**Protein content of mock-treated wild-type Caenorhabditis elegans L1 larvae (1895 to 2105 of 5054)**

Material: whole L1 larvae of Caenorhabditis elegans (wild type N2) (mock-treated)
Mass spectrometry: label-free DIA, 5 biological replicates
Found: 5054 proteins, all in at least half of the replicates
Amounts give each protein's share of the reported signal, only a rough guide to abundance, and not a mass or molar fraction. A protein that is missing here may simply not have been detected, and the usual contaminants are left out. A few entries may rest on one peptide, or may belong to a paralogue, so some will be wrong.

| gene name | protein name | share (ppm) |
| --- | --- | --- |
| CELE_K01A11.2 | protein-histidine N-methyltransferase | 67 |
| CELE_Y106G6D.7 | RRM domain-containing protein | 67 |
| CELE_Y119D3B.12 | LUC7 related splicing factor homolog | 67 |
| abhd-3.2 | Protein abhd-3.2 | 66 |
| CELE_F10E7.6 | Uncharacterized protein | 66 |
| CELE_F12F6.1 | BEN domain-containing protein | 66 |
| CELE_K01G5.9 | TASPase homolog | 66 |
| CELE_F16B12.6 | AAA domain-containing protein | 66 |
| CELE_Y73B6BL.27 | CS domain-containing protein | 66 |
| mtq-2 | MethylTransferase modifying glutamine (Q) | 66 |
| elpc-1 | Elongator complex protein 1 | 66 |
| rhr-1 | RH (Rhesus) antigen Related | 66 |
| CELE_F40F8.5 | Expressed conserved protein | 66 |
| C18E9.2 | Translocation protein SEC62 | 66 |
| C23H3.2 | DUF3810 domain-containing protein | 66 |
| sec-24.2 | Yeast SEC homolog | 66 |
| CELE_F18C12.3 | Serum response factor-binding protein 1 | 66 |
| dys-1 | Dystrophin-1 | 66 |
| fkb-4 | Peptidylprolyl isomerase | 66 |
| CELE_T03D8.6 | Gamma-glutamyltranspeptidase 1 | 66 |
| thoc-2 | THO Complex (Transcription factor/nuclear export) subunit | 66 |
| pid-3 | Protein pid-3 | 66 |
| atg-3 | Autophagy-related protein 3 | 66 |
| CELE_T20D3.6 | HIG1 domain-containing protein | 66 |
| CELE_T06D8.9 | Store-operated calcium entry-associated regulatory factor | 66 |
| sph-1 | SynaptoPHysin | 66 |
| mtk-1 | MTK1/MEKK4 homolog | 66 |
| CELE_F57B10.5 | GOLD domain-containing protein | 65 |
| cku-80 | ATP-dependent DNA helicase II subunit 2 | 65 |
| B0041.8 | Plus3 domain-containing protein | 65 |
| C25A1.1 | FAM192A/Fyv6 N-terminal domain-containing protein | 65 |
| trx-4 | Thioredoxin | 65 |
| C25F9.11 | PH domain-containing protein | 65 |
| tag-10 | DPPIV_N domain-containing protein | 65 |
| CELE_T28A11.2 | T20D4.11-like domain-containing protein | 65 |
| emc-5 | EMC Endoplasmic Membrane protein Complex (Yeast EMC) homolog | 65 |
| CELE_F40G9.17 | 26S proteasome non-ATPase regulatory subunit 10 | 65 |
| C47B2.9 | RNA-binding S4 domain-containing protein | 65 |
| chpf-1 | Calcineurin-like EF-Hand Protein Family member | 65 |
| del-6 | DEgenerin Like | 65 |
| pgp-6 | P-GlycoProtein related | 65 |
| ttr-27 | TransThyretin-Related family domain | 65 |
| unc-132 | NadR/Ttd14 AAA domain-containing protein | 65 |
| adr-1 | A-to-I RNA editing regulator adr-1 | 65 |
| CELE_F53F8.5 | SAM domain-containing protein | 65 |
| CELE_Y39B6A.1 | Histidine-rich glycoprotein-like | 64 |
| CELE_T21B10.3 | THO complex subunit 2 | 64 |
| ego-2 | Enhancer of Glp-One (Glp-1) | 64 |
| npp-3 | Nuclear Pore complex Protein | 64 |
| CELE_F11A10.7 | RRM domain-containing protein | 64 |
| CELE_F10E7.11 | ELM2 domain-containing protein | 64 |
| CELE_F53H1.4 | PHD-type domain-containing protein | 64 |
| CELE_Y39A1A.3 | Sjogren's syndrome/scleroderma autoantigen 1 (Autoantigen p27) | 64 |
| wdfy-3 | WD40 and FYVE domain protein | 64 |
| bra-2 | BMP Receptor Associated protein family | 64 |
| CELE_K01A2.5 | AB hydrolase-1 domain-containing protein | 64 |
| cdd-2 | Cytidine deaminase | 64 |
| nsun-4 | 5-cytosine rRNA methyltransferase nsun-4 | 64 |
| dhs-11 | DeHydrogenases, Short chain | 64 |
| CELE_F41B4.3 | Proteobacterial sortase system OmpA family protein | 64 |
| rpi-2 | Protein XRP2 | 64 |
| mrps-21 | Mitochondrial Ribosomal Protein, Small | 64 |
| CELE_Y54E5A.7 | B30.2/SPRY domain-containing protein | 64 |
| CELE_Y39G10AR.9 | WD_REPEATS_REGION domain-containing protein | 63 |
| CELE_Y43C5A.2 | Fibrinogen C-terminal domain-containing protein | 63 |
| B0511.7 | FHA domain-containing protein | 63 |
| CELE_T28D6.7 | START domain-containing protein 10 | 63 |
| CELE_F09E10.7 | DUF4440 domain-containing protein | 63 |
| CELE_F58B3.6 | Interferon-related developmental regulator N-terminal domain-containing protein | 63 |
| CELE_ZK154.1 | Apple domain-containing protein | 63 |
| srr-4 | Serpentine Receptor, class R | 63 |
| nhr-140 | Nuclear Hormone Receptor family | 63 |
| 2O16 | 2O16 | 63 |
| CELE_T28C6.7 | Kinesin motor domain-containing protein | 63 |
| haf-3 | HAlF transporter (PGP related) | 63 |
| btf-1 | BTAF (TBP-associated factor) homolog | 63 |
| pqn-39 | Prion-like-(Q/N-rich)-domain-bearing protein | 63 |
| CELE_W02D3.12 | Succinate dehydrogenase assembly factor 4, mitochondrial | 63 |
| C18D11.3 | Fcf2 domain-containing protein | 63 |
| cgr-1 | CRAL/TRIO and GOLD domain suppressor of activated Ras | 63 |
| CELE_F57C2.5 | Strictosidine synthase conserved region domain-containing protein | 63 |
| dut-1 | DeoxyUTPase | 63 |
| CELE_M05B5.4 | PhosphoLipase A2 Group | 63 |
| CELE_Y37A1B.5 | Methanethiol oxidase | 63 |
| snfc-5 | SNF chromatin remodeling Complex component | 63 |
| CELE_W09D10.4 | Protein phosphatase | 62 |
| CELE_Y71H2AM.2 | Phosphatidylinositol-4,5-bisphosphate 4-phosphatase | 62 |
| CELE_F13B9.1 | Protein transport protein sec16 | 62 |
| kdin-1 | KiDINs220 (Vertebrate scaffold protein) homolog | 62 |
| smg-6 | Suppressor with Morphological effect on Genitalia | 62 |
| sna-1 | Small Nuclear RNA (snRNA) Associated protein | 62 |
| tbc-17 | TBC (Tre-2/Bub2/Cdc16) domain family | 62 |
| hmp-2 | Beta-catenin-like protein hmp-2 | 62 |
| CELE_M05D6.5 | HIG1 domain-containing protein | 62 |
| dhs-20 | DeHydrogenases, Short chain | 62 |
| CELE_F02C12.2 | DeHydrogenases, Short chain | 62 |
| gly-4 | Polypeptide N-acetylgalactosaminyltransferase 4 | 62 |
| vps-24 | Related to yeast Vacuolar Protein Sorting factor | 62 |
| skih-2 | SKI (Yeast SuperKIller) Helicase homolog | 62 |
| ech-8 | Enoyl-CoA Hydratase | 62 |
| rpom-1 | DNA-directed RNA polymerase | 62 |
| lact-9 | Beta-LACTamase domain containing | 62 |
| Y50D4B.3 | PAW domain-containing protein Y50D4B.3 | 62 |
| CELE_Y55F3BR.1 | ATP-dependent RNA helicase DDX1 | 62 |
| uso-1 | USO1 (Yeast transport protein) homolog | 62 |
| CELE_Y43B11AR.1 | MS Related Protein | 62 |
| CELE_K01C8.1 | L-serine deaminase | 62 |
| C55A6.3 | DeHydrogenases, Short chain | 62 |
| aat-3 | Amino Acid Transporter | 62 |
| CELE_F59E11.7 | T20D4.11-like domain-containing protein | 62 |
| ctn-1 | Alpha-catulin | 61 |
| CELE_Y116A8C.30 | NADH dehydrogenase [ubiquinone] 1 alpha subcomplex subunit 12 | 61 |
| cdf-2 | Cation Diffusion Facilitator family | 61 |
| CELE_F21C10.9 | N-acetyltransferase domain-containing protein | 61 |
| CELE_R03H10.2 | Transmembrane protein | 61 |
| rsr-2 | SRRM2 protein homolog rsr-2 | 61 |
| C44E12.1 | Peptidase M20 dimerisation domain-containing protein | 61 |
| nstp-4 | UDP-N-acetylglucosamine/UDP-N-acetylgalactosamine transporter nstp-4 | 61 |
| clec-17 | C-type LECtin | 61 |
| pmp-2 | Peroxisomal Membrane Protein related | 61 |
| CELE_T11B7.5 | Secreted protein | 61 |
| hid-1 | HID-1 | 61 |
| dod-17 | Downstream Of DAF-16 (Regulated by DAF-16) | 61 |
| aakg-2 | AMP-Activated protein Kinase Gamma subunit | 61 |
| eat-16 | Regulator of G-protein signaling 7 | 61 |
| daf-15 | Raptor N-terminal CASPase-like domain-containing protein | 61 |
| CELE_T24G10.2 | DM2 domain-containing protein | 61 |
| CELE_R02F2.9 | Large ribosomal subunit protein mL62 | 61 |
| CELE_Y39B6A.36 | General transcription factor IIF subunit 2 | 61 |
| ham-3 | SWI/SNF chromatin-remodeling accessory subunit 1 | 61 |
| kgb-2 | Mitogen-activated protein kinase | 61 |
| ncap-1 | NeCAP (NECAP) endocytosis associated protein homolog | 61 |
| CELE_Y119D3B.21 | Protein KRI1 homolog | 61 |
| CELE_F54A3.2 | TOG domain-containing protein | 61 |
| clec-265 | C-type LECtin | 61 |
| CELE_M01A10.1 | K Homology domain-containing protein | 61 |
| CELE_F45H11.5 | CHCH domain-containing protein | 60 |
| pcf-11 | Polyadenylation and cleavage factor homolog 11 | 60 |
| far-5 | Fatty Acid/Retinol binding protein | 60 |
| CELE_F43B10.1 | EF-hand domain-containing protein | 60 |
| acox-1.6 | Acyl-coenzyme A oxidase | 60 |
| CELE_Y62E10A.6 | NADPH:adrenodoxin oxidoreductase, mitochondrial | 60 |
| dab-1 | DAB (Drosophila disabled) homolog | 60 |
| dnj-25 | Auxilin | 60 |
| CELE_M02H5.8 | 30S ribosomal protein S15 | 60 |
| pkn-1 | Protein Kinase N (PKN) homolog | 60 |
| CELE_F58A6.1 | Delta(3,5)-Delta(2,4)-dienoyl-CoA isomerase, mitochondrial | 60 |
| CELE_H28G03.2 | WW domain-binding protein 11 | 60 |
| tag-262 | RNA-binding protein 42 | 60 |
| CELE_E04F6.4 | PLD phosphodiesterase domain-containing protein | 60 |
| B0513.2 | THO complex subunit 7 homolog | 60 |
| paqr-1 | Progestin and adipoQ receptor-like protein 1 | 60 |
| spp-8 | SaPosin-like Protein family | 59 |
| mvb-12 | MVB (Yeast MultiVesicular Body sorting factor) related | 59 |
| CELE_Y54G11A.9 | FeS cluster biogenesis domain-containing protein | 59 |
| CELE_H20J04.6 | Transmembrane protein 222 | 59 |
| sup-12 | SUPpressor | 59 |
| CELE_F17C11.7 | Phosphatidylinositol glycan, class T | 59 |
| B0205.8 | TFG domain-containing protein | 59 |
| lpd-6 | LiPid Depleted | 59 |
| coh-1 | COHesin family | 59 |
| mog-3 | Masculinisation Of Germline | 59 |
| dnj-23 | DNaJ domain (Prokaryotic heat shock protein) | 59 |
| eri-1 | 3'-5' exonuclease eri-1 | 59 |
| ttr-35 | TransThyretin-Related family domain | 59 |
| C39D10.8 | DUF4440 domain-containing protein | 59 |
| ptl-1 | Microtubule-associated protein | 59 |
| mrpl-20 | Mitochondrial Ribosomal Protein, Large | 59 |
| C33A12.3 | UPF0462 protein C4orf33 homolog | 59 |
| CELE_Y53F4B.18 | Amidase domain-containing protein | 59 |
| CELE_Y71H2B.4 | Lipoprotein | 59 |
| CELE_T02G6.1 | Uncharacterized protein | 59 |
| oat-1 | Multispecific organic anion transporter | 59 |
| ckb-4 | Choline Kinase B | 59 |
| ttc-37 | TeTratriCopeptide repeat domain protein related | 59 |
| clh-5 | Chloride channel protein | 59 |
| efl-1 | E2F-like (Mammalian transcription factor) | 59 |
| CELE_M01F1.4 | Transmembrane protein 245 | 59 |
| rpc-11 | DNA-directed RNA polymerase subunit | 58 |
| CELE_Y48G1C.8 | OTU domain-containing protein | 58 |
| ugt-26 | UDP-glucuronosyltransferase | 58 |
| sipa-1 | SIPA (Vertebrate Signal-Induced Proliferation-Associated) homolog | 58 |
| CELE_F55C10.5 | Protein phosphatase 1 regulatory subunit 14B | 58 |
| CELE_F01D5.5 | ShKT domain-containing protein | 58 |
| CELE_W10G11.19 | DUF4105 domain-containing protein | 58 |
| CELE_Y116F11A.6 | CARD domain-containing protein | 58 |
| CELE_Y48B6A.13 | Diphosphomevalonate decarboxylase | 58 |
| CELE_F58B4.3 | UPAR/Ly6 domain-containing protein | 58 |
| rad-26 | Helicase ARIP4 | 58 |
| snrp-27 | Small Nuclear RibonucleoProtein homolog | 58 |
| sars-2 | Seryl Amino-acyl tRNA Synthetase | 58 |
| CELE_T24H7.3 | GSKIP domain-containing protein | 58 |
| pde-6 | Probable 3',5'-cyclic phosphodiesterase pde-6 | 58 |
| dhs-2 | DeHydrogenases, Short chain | 58 |
| CELE_Y87G2A.13 | Lysosomal cobalamin transporter | 58 |
| lin-38 | C2H2-type domain-containing protein | 58 |
| CELE_F59A2.5 | L antigen family member 3 | 58 |
| trpp-6 | TRansport Protein Particle | 58 |
| CELE_F53E10.1 | MOSC domain-containing protein | 57 |
| CELE_F37C4.6 | Pyridine nucleotide-disulfide oxidoreductase domain-containing protein 2 | 57 |
| pssy-1 | PhosphatidylSerine SYnthase | 57 |
| CELE_Y92H12A.5 | tRNA (32-2'-O)-methyltransferase regulator THADA | 57 |
| clpf-1 | Protein clpf-1 | 57 |
| CELE_F54B8.4 | Small, acid-soluble spore protein gamma-type | 57 |
| CELE_F15B9.10 | TPM domain-containing protein | 57 |
| fmo-1 | Flavin-containing monooxygenase | 57 |
| CELE_Y47G6A.9 | DNA-directed RNA polymerase III subunit | 57 |
| coq-3 | Ubiquinone biosynthesis O-methyltransferase, mitochondrial | 57 |
| lsy-2 | Zinc finger protein lsy-2 | 57 |
| flad-1 | Probable FAD synthase | 57 |
| ttr-26 | TransThyretin-Related family domain | 57 |